## NOL4, Nucleolar protein 4, Homo sapiens [O94818]

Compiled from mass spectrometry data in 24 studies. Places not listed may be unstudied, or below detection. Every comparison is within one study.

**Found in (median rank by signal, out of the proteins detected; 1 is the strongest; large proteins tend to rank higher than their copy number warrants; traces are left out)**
• Merkel cell carcinoma xenograft tumor (Homo sapiens with Mus musculus) | rank 3100 of 11000 (1 study)
• pancreatic islets | rank 2500 of 6900 (1 study)
• neurons | rank 2400 of 5800 (1 study)
• BE(2)-C cells | rank 3100 of 7400 (1 study)
• double-positive cells | rank 2900 of 5800 (1 study)
• valve interstitial cells | rank 3300 of 7600 (1 study)
• MAST109 cells | rank 3800 of 8700 (1 study)
• SH-SY5Y cells | rank 4000 of 8100 (6 studies, 2600 to 5000)
• iPSC-derived cardiomyocytes | rank 3500 of 6000 (1 study)
• KCNR cells | rank 4300 of 8700 (1 study)
• Mast97 cells | rank 4300 of 8700 (1 study)
• HEK293 cells | rank 4500 of 8600 (2 studies)
• neural progenitor cells | rank 3700 of 5700 (1 study)
• SK-N-BE(2) cells | rank 4300 of 7600 (1 study)
• medulloblastoma | rank 4700 of 8200 (1 study)
• medulloblastoma tumor | rank 4800 of 8300 (1 study)
• telencephalic organoids | rank 4000 of 5900 (1 study)
• cortical organoids | rank 4100 of 6100 (1 study)

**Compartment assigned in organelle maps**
• nucleus | NCI-H1568 cells, NCI-H727 cells, iNeurons

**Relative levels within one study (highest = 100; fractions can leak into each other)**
• autonomic ganglia cancer cell lines 100, pancreas cancer cell lines 52, biliary tract cancer cell lines 46, endometrium cancer cell lines 41, down to haematopoietic and lymphoid cancer cell lines 20

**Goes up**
• cortical organoids (IDMA medium) vs undifferentiated iPSCs [10-week cortical organoids differentiated from human induced pluripotent stem cells vs human induced pluripotent stem cells (UCLiOO017-A-1 line)]: quantified only in IDMA organoid (n=3)
• Ngn2-induced neurons (18 days) vs hiPSCs [human hiPSC-derived Ngn2-induced neurons vs human hiPSCs]: 3.6× (n=2)
• iPSC 201B7 vs parental dermal fibroblasts [human induced pluripotent stem cells 201B7 vs human dermal fibroblasts HDF1388 in culture]: quantified only in iPSC (n=3)

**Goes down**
• IFN-γ (48 h) vs no IFN-γ, both with negative control siRNA [human NCI-H1944 lung adenocarcinoma cells]: 1.6× (n=3)

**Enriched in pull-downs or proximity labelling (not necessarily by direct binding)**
• BirA*-ARGLU1 pull-down vs BirA* alone, both vehicle-treated [BioID streptavidin pull-downs of BirA*-ARGLU1 from human Flp-In T-REx 293 cells vs streptavidin pull-downs of BirA* control from human Flp-In T-REx 293 cells]: 44× (n=2)
• BirA*-ALKBH5 pull-down vs BirA* alone [streptavidin BioID pull-downs from human HEK293 T-REx Flp-In cells]: quantified only in ALKBH5 bait (n=3)
• BirA*-LSD1 pull-down vs BirA*-NLS [streptavidin pull-downs from human HEK293T cells transiently expressing BirA* fusion proteins]: 3.1× (n=3)
• HDAC1-BirA* pull-down vs BirA*-NLS [streptavidin pull-downs from human HEK293T cells transiently expressing BirA* fusion proteins]: 2.4× (n=3)
• BirA*-CoREST1 pull-down vs BirA*-NLS [streptavidin pull-downs from human HEK293T cells transiently expressing BirA* fusion proteins]: 10× (n=3)
• BirA*-PHF21A pull-down vs BirA*-NLS [streptavidin pull-downs from human HEK293T cells transiently expressing BirA* fusion proteins]: 260× (n=3)

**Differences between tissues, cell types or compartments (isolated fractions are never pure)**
• hSYN1::dTomato+ neurons vs SOX2::EGFP+ progenitors at day 40 [Homo sapiens]: 2.1× higher (n=3)
• hSYN1::dTomato+ neurons vs SOX2::EGFP+ progenitors at day 60 [Homo sapiens]: 1.7× higher (n=3)
• hSYN1::dTomato+ neurons vs SOX2::EGFP+ progenitors at day 90 [Homo sapiens]: 1.4× higher (n=3)
• hSYN1::dTomato+ neurons vs SOX2::EGFP+ progenitors at day 120 [Homo sapiens]: 1.3× higher (n=3)
• islets vs exocrine tissue, non-pregnant [Homo sapiens]: 2.4× higher (n=6)